NP_001177142.1 – small nuclear ribonucleoprotein F, Sus scrofa

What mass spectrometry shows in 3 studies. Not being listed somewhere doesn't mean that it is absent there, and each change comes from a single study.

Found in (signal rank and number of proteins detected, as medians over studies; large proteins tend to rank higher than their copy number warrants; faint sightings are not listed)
- heart  no. 1200 of 1700 (1 study)
- skeletal muscle (thigh)  no. 1200 of 1700 (1 study)
- muscle satellite cells  no. 1700 of 2700 (1 study)

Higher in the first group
- DMD exon 52 deletion vs wild type, younger than 1 week — skeletal muscle of domestic pigs — 1.5x (n=4)